## Rattus norvegicus Pfkl, ATP-dependent 6-phosphofructokinase, liver type [P30835]

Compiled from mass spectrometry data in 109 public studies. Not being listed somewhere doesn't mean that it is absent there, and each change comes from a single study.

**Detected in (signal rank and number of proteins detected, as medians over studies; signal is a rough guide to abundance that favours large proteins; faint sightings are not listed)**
  NR8383 macrophages: #83 of 1300 (1 study)
  PC12 cells: #210 of 3600 (3 studies, 83 to 450)
  heart primordium: #340 of 7200 (1 study)
  medial amygdala: #300 of 4500 (1 study)
  cardiomyocyte-neuron co-culture: #230 of 2500 (1 study)
  C6 cells: #150 of 1100 (2 studies, 130 to 180)
  neurointermediate lobe of pituitary: #410 of 7400 (2 studies, 390 to 430)
  primitive heart tube: #410 of 7100 (1 study)
  retina: #120 of 520 (2 studies, 100 to 130)
  cultured neuronal cells: #480 of 6300 (1 study)
  INS-1E cells: #530 of 6300 (2 studies, 490 to 560)
  brain: #420 of 3000 (8 studies, middle half 340 to 740)
  INS-1 832/13 cells: #440 of 3200 (1 study)
  thymus: #480 of 3800 (1 study)
  frontal cortex: #610 of 5800 (2 studies, 400 to 820)
  hippocampus: #580 of 4200 (10 studies, middle half 440 to 840)
  neocortex: #530 of 3300 (1 study)
  right atrium: #740 of 5700 (1 study)
  left atrium: #740 of 5600 (1 study)
  blood: #380 of 1400 (1 study)
  cardiomyocytes: #630 of 3500 (4 studies, 490 to 2200)
  INS-1 cells: #760 of 5000 (1 study)
  cerebral cortex: #700 of 3900 (1 study)
  cortical neurons: #660 of 3300 (2 studies, 480 to 840)
  lateral septum: #700 of 3800 (1 study)
  skeletal muscle: #670 of 3400 (1 study)
  cochlea: #520 of 2000 (1 study)
  right ventricle: #840 of 5300 (1 study)
  left ventricle: #870 of 5400 (1 study)
  ovary: #600 of 2400 (1 study)
  NR8383 cells: #760 of 3700 (2 studies, 94 to 1400)
  lung: #940 of 5100 (3 studies, 680 to 1200)
  nucleus accumbens: #1100 of 5900 (2 studies, 510 to 1600)
  cardiac fibroblasts: #770 of 2800 (1 study)
  astrocytes: #700 of 2200 (2 studies, 410 to 990)
  biotube graft: #620 of 1600 (1 study)
  heart: #1000 of 4200 (9 studies, middle half 800 to 1300)
  spinal cord: #1200 of 6200 (3 studies, 710 to 2500)
  medial prefrontal cortex: #1100 of 4500 (1 study)
  trigeminal ganglion: #1200 of 4800 (1 study)
  RCS cells: #1000 of 3400 (1 study)
  colon: #810 of 1800 (1 study)
  Sertoli cells: #1300 of 4400 (1 study)
  heart left ventricle: #1100 of 3300 (4 studies, 340 to 1600)
  cerebellum molecular layer: #1500 of 5100 (1 study)
  kidney tubules: #1600 of 5900 (1 study)
  bronchoalveolar lavage fluid: #690 of 1100 (1 study)
  kidney: #1300 of 4000 (6 studies, 780 to 1800)
  spinal dorsal horn: #940 of 1700 (1 study)
  cerebellar white matter: #1600 of 4900 (1 study)
  heart ventricle: #1100 of 2100 (1 study)
  prostate: #1500 of 3900 (1 study)
  bone marrow mesenchymal stromal cells: #2100 of 7300 (1 study)
  glomerulus: #2000 of 6200 (1 study)
  liver: #1400 of 3300 (12 studies, middle half 1200 to 1500)
  spleen: #1300 of 2600 (1 study)
  testis: #1400 of 3000 (4 studies, 1100 to 1700)
  spermatocytes: #1700 of 4300 (1 study)
  oligodendrocyte precursor cells: #1800 of 3400 (1 study)
  primary hepatocytes: #1400 of 2200 (1 study)
  submandibular gland: #2200 of 4700 (1 study)
  atrial cardiomyocytes: #2400 of 4400 (1 study)
  R28 cells: #2500 of 4200 (1 study)
  spermatids: #2700 of 4200 (1 study)

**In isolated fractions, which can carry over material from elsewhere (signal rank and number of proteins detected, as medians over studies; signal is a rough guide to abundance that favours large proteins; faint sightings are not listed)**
  INS-1E cells, cytoplasm: #160 of 6800 (1 study)
  PC12 cells, culture medium: #130 of 1900 (1 study)
  brain, synaptic vesicles: #150 of 2300 (2 studies, 120 to 170)
  cultured neurons, membranes: #180 of 2300 (1 study)
  prefrontal cortex, cytosol: #200 of 1200 (2 studies, 190 to 200)
  frontal cortex, synaptosomes: #480 of 6700 (1 study)
  cultured neuronal cells, culture medium: #430 of 2900 (1 study)
  hippocampus, synaptoneurosomes: #500 of 3800 (1 study)
  prefrontal cortex, synaptosomes: #370 of 1800 (1 study)
  prefrontal cortex, non-synaptic mitochondria: #280 of 960 (1 study)
  striatum, membranes: #490 of 2400 (1 study)
  hippocampus, synaptosomes: #530 of 2100 (1 study)
  NCI-H358 cells in decellularized lung scaffold, extracellular matrix extract (Homo sapiens with Rattus norvegicus): #750 of 3000 (1 study)
  INS-1E cells, membranes: #2000 of 9300 (1 study)

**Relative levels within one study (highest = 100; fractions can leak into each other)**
  brain 100, lung 64, testis 44, kidney 40, down to skeletal muscle 17
  fractions of INS-1E cells: cytoplasm 100, whole 26, membranes 5, nucleus 1

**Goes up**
  spontaneously hypertensive vs normotensive Wistar Kyoto rats at 30 weeks, in cerebral arteries of spontaneously hypertensive rats vs cerebral arteries of Wistar Kyoto rats: 1.8-fold (n=4)
  7-day myotubes vs undifferentiated myoblasts, in membrane-enriched fraction of rat L6 myoblast cell line differentiated into myotubes: 1.3-fold (n=3)
  ZSF1 obese HFpEF vs WKY control, in liver of rats: 1.5-fold (n=5)
  6 days of differentiation vs undifferentiated, in primary oligodendrocyte precursor cells from neonatal rat cortex, differentiated in culture: 3.1-fold (n=2)

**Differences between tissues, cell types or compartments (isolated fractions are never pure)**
  synaptic vesicle fraction vs synaptosome fraction, in Rattus norvegicus brain: 1.9-fold higher (n=3)
  brain vs liver, in Rattus norvegicus: 2.2-fold higher (n=3)
  C6 glioma cells vs astrocytes, in Rattus norvegicus: 2.1-fold higher (n=11)
  cardiac fibroblasts vs cardiomyocytes, in Rattus norvegicus: 2.1-fold lower (n=3)
  defect callus with scaffold vs contralateral bone, diabetic rats, 21 days, in femoral bone tissue of rats: 1.4-fold lower (n=4)
  cytoplasm vs total lysate, in Rattus norvegicus INS-1E cells: 3-fold higher (n=3)
  membrane fraction vs total lysate, in Rattus norvegicus INS-1E cells: 6.6-fold lower (n=3)
  nucleus vs total lysate, in Rattus norvegicus INS-1E cells: 19-fold lower (n=3)
  liver vs brain, in Rattus norvegicus: 3.5-fold lower (n=8, technical repeats)